Title: OSJNBb0048E02.12 protein (Os04g0465600), Oryza sativa

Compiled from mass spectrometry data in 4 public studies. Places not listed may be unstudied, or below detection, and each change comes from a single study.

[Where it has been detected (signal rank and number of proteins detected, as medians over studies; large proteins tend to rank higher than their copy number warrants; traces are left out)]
- shoot  #320 of 4300 (1 study)
- shoot (Oryza sativa with Rhizoctonia solani)  #420 of 4300 (1 study)
- seedling  #1100 of 4200 (1 study)
- seed  #2700 of 6000 (1 study)

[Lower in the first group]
- 150 mM NaCl (12 h) vs untreated, in leaves of two-week-old hydroponically grown rice plants: 1.9-fold (n=3)

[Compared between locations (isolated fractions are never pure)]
- seed vs leaf, in Oryza sativa: 3.2-fold higher (n=3)